Solute carrier family 12 member 9 (CELE_T04B8.5), Caenorhabditis elegans

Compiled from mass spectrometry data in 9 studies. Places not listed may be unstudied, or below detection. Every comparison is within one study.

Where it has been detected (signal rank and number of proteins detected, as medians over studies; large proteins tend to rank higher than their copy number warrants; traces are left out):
- young adult; no. 740 of 4900 (1 study)
- whole organism; no. 2800 of 5200 (2 studies, 2600 to 2900)
- whole body; no. 2800 of 5100 (3 studies, 2000 to 2900)

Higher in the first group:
- day 6 vs day 0, wild type — insoluble protein aggregates from Caenorhabditis elegans — 2x (n=3)

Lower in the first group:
- UV-B (60 mJ/cm2, 6 h) vs mock treatment — whole L1 larvae of Caenorhabditis elegans (wild type N2) — 1.6x (n=5)
- UV-B (60 mJ/cm2, 6 h) vs mock treatment — whole L1 larvae of Caenorhabditis elegans lin-52(n771) mutants — 1.6x (n=5)

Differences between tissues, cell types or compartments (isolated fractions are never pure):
- gonad vs intestine, tissue pooled from five worms — Caenorhabditis elegans — quantified only in intestine, 5 worms (n=4)